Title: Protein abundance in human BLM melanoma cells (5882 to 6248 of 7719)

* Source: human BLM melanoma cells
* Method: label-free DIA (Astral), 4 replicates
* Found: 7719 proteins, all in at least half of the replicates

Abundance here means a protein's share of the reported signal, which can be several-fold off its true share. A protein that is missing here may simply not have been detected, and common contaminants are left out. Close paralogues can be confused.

gene	amount (ppm)
PIK3CB	5.4
PLEKHM2	5.4
KIF18B	5.4
CHPF2	5.4
DHRS1	5.4
SELENON	5.4
POM121/POM121C	5.4
NAA16	5.4
SMYD4	5.4
TMEM179B	5.4
PPP3CC	5.4
STXBP5	5.4
PPT2	5.4
PNPLA2	5.4
ASAP2	5.4
FKBPL	5.4
NKAPD1	5.4
PPP2R5B	5.4
HSPA12A	5.3
TNRC6A	5.3
PIK3R2	5.3
SLC27A5	5.3
USP4	5.3
BNIP3	5.3
PGS1	5.3
ICMT	5.3
PEX1	5.3
ZFAND5	5.3
ZNF407	5.3
C3orf38	5.3
LIN54	5.3
C6orf47	5.3
FBXO33	5.3
SPRY4	5.3
FEM1B	5.2
GPATCH2	5.2
FANCA	5.2
CNOT6L	5.2
ASB1	5.2
NKAP	5.2
TAP1	5.2
AFF1	5.2
GID4	5.2
CYTH2	5.2
EVI5	5.2
SIN3B	5.2
ARFIP2	5.2
GALNT6	5.2
SPIRE1	5.2
ADD3	5.2
WASF3	5.1
WWP2	5.1
TRPT1	5.1
LRRC1	5.1
RAVER2	5.1
KCTD1	5.1
NDUFAF6	5.1
GALNT10	5.1
TMEM47	5.1
SMDT1	5.1
TAGLN3	5.1
PDZD11	5.1
ZNF644	5.1
NECTIN3	5.1
HELZ	5.1
FBXL12	5.1
FAM168A	5.1
ATG4C	5.1
UBE2J2	5.1
CAV2	5.1
NDUFAF5	5.1
CCHCR1	5.1
OGFRL1	5.1
DHX32	5.1
ZBTB7A	5.1
DCP1B	5.1
OAS3	5
MIGA1	5
CABIN1	5
B4GALNT1	5
SLC22A8	5
LZTS2	5
RIGI	5
BCL7C	5
NFIX	5
ZNF460	5
HMGXB4	5
CEP192	5
JAM3	5
PTPRK	5
TNRC6B	5
DPYSL4	5
ZNF691	5
PRUNE1	5
ZHX1	5
ATP5PF	5
OBI1	5
SRR	5
COQ8A	5
LMBRD2	4.9
FBN1	4.9
FBXW5	4.9
SGO2	4.9
PEX13	4.9
CSNK1E	4.9
PHYH	4.9
UBTD2/UBTD1	4.9
ANK1	4.9
FMC1	4.9
MFSD8	4.9
GSTZ1	4.9
UNK	4.9
ESRRA	4.9
MBD1	4.9
CCDC117	4.9
MLYCD	4.9
MGA	4.9
UBAP1	4.9
AZI2	4.9
COMMD8	4.9
DPYD	4.9
RAB30	4.9
TRAM1	4.9
NEK4	4.9
KCTD12	4.9
TADA3	4.9
BEND3	4.9
DUS1L	4.9
ANKS1A	4.9
C1GALT1	4.9
AP5M1	4.9
CLUAP1	4.9
IFT122	4.9
AP1AR	4.8
STBD1	4.8
LTO1	4.8
RAB28	4.8
ZNHIT1	4.8
ALKBH8	4.8
ZNF280C	4.8
PRKAG2	4.8
KDM5C	4.8
MPV17	4.8
IFT172	4.8
CYLD	4.8
PDCD1LG2	4.8
UBE3D	4.8
SLC25A40	4.8
CREBBP	4.8
TMEM120B	4.8
GPN3	4.8
EFR3A	4.8
MED13L	4.8
RLIM	4.8
TXNDC15	4.8
TMEM259	4.8
MBOAT2	4.8
PLCD3	4.7
MBP	4.7
FGFR1OP2	4.7
IFT46	4.7
FIZ1	4.7
AMOTL1	4.7
PTPMT1	4.7
CSNK1G1	4.7
SETD1A	4.7
ANTKMT	4.7
DKK3	4.7
ZDHHC13	4.7
PJA2	4.7
CASKIN2	4.7
LENG9	4.7
ATXN7	4.7
C5orf24	4.7
MARF1	4.7
STIM2	4.7
RGPD4/RGPD3/RGPD8/…	4.7
RAI1	4.7
CDK5RAP2	4.7
IAH1	4.7
HINT3	4.7
GAS2L3	4.7
INPP5A	4.7
PFKFB2	4.7
RRN3	4.7
ZNF451	4.7
ZNF131	4.7
GUSB	4.7
SLC38A7	4.7
BRMS1L	4.7
OXNAD1	4.7
ARHGAP21	4.7
PARP9	4.7
ZNF324	4.7
PDK3	4.7
PRDM10	4.7
SLC30A6	4.7
UBTD1	4.6
RASSF7	4.6
XPR1	4.6
ERCC5	4.6
POMP	4.6
DHRS11	4.6
CDT1	4.6
ELK3	4.6
RGPD8/RGPD5	4.6
MTNAP1	4.6
NAB2	4.6
PEDS1	4.6
DAG1	4.6
CDCA4	4.6
VPS8	4.6
AKTIP	4.6
FAM234A	4.6
DXO	4.6
FBXO42	4.6
SNX14	4.6
SC5D	4.6
ANKRD44	4.6
ZDHHC20	4.6
NOTCH2	4.6
EXTL3	4.6
MLLT10	4.6
MICAL1	4.6
HERPUD1	4.6
RNF41	4.6
SAC3D1	4.6
TBC1D2B	4.5
DNA2	4.5
FZD2	4.5
ACSF2	4.5
KIAA0319L	4.5
WDR7	4.5
RAB3IP	4.5
MMACHC	4.5
POLG2	4.5
DDHD2	4.5
MICALL2	4.5
MELTF	4.5
PIP4P1	4.5
AGO1	4.5
DUSP14	4.5
BLTP3A	4.5
PHACTR2	4.5
FKBP7	4.5
AP4B1	4.5
RAD54L2	4.5
TAMM41	4.5
FASTKD3	4.5
RMND1	4.5
IREB2	4.4
TMBIM1	4.4
FITM2	4.4
MYBL2	4.4
TBX3	4.4
GRK6	4.4
PRSS23	4.4
PDK1	4.4
RAB4B	4.4
POLG	4.4
PANK3	4.4
WDR24	4.4
SPINDOC	4.4
ESPL1	4.4
GM2A	4.4
POC5	4.4
DCUN1D3	4.4
KDM1B	4.4
FBXW11	4.4
NBEAL2	4.4
CENPK	4.4
CEP128	4.4
C1orf198	4.4
LPIN3	4.4
SLC12A9	4.4
PLPP3	4.4
TRAF3	4.4
CIB1	4.4
SNX30	4.4
MYADM	4.3
DCP2	4.3
SEC61A2	4.3
CLMP	4.3
PTS	4.3
TEX2	4.3
STEAP1	4.3
XRCC3	4.3
ARRDC1	4.3
BORCS5	4.3
KIAA1191	4.3
ARHGEF40	4.3
IVNS1ABP	4.3
R3HDM1	4.3
SHKBP1	4.3
PPCDC	4.3
NTM	4.3
SBF1	4.3
YBX2	4.3
DGLUCY	4.3
RABGAP1L	4.3
ZFP36L2	4.3
POU2F1	4.3
MCOLN1	4.3
RAD51B	4.3
MBNL2	4.3
GLCE	4.3
YAE1	4.2
ASXL1	4.2
VMA21	4.2
CEP63	4.2
METTL18	4.2
GALNS	4.2
ISOC2	4.2
GZF1	4.2
VARS2	4.2
C9orf85	4.2
SPATA20	4.2
SUPT7L	4.2
RIN2	4.2
IGFBP7	4.2
RCHY1	4.2
IRAK4	4.2
SLC5A3	4.2
FBXW2	4.2
ARNT	4.2
HECTD4	4.2
DENND6A	4.2
KANK1	4.1
NSMCE4A	4.1
FAM200C	4.1
CCDC88C	4.1
CCDC127	4.1
EPN3	4.1
ARID5B	4.1
DIS3L	4.1
CADM1	4.1
ZBTB7B	4.1
DYNC2I1	4.1
LHPP	4.1
TFPT	4.1
ZCCHC10	4.1
PEAK1	4.1
TYW5	4.1
ATP13A3	4.1
MANEA	4.1
SUFU	4.1
DNAL1	4.1
D2HGDH	4.1
FPGT	4.1
FZD6	4.1
NFATC3	4.1
MAST2	4.1
BLOC1S6	4.1
TMEM185B	4.1
HIRA	4.1
CLN5	4.1
OXR1	4.1
TMEM63B	4.1
RPGRIP1L	4.1
RNF216	4.1
C1orf50	4
MTFR2	4
YY2	4
COX17	4
HSPG2	4
MACIR	4
SLC15A4	4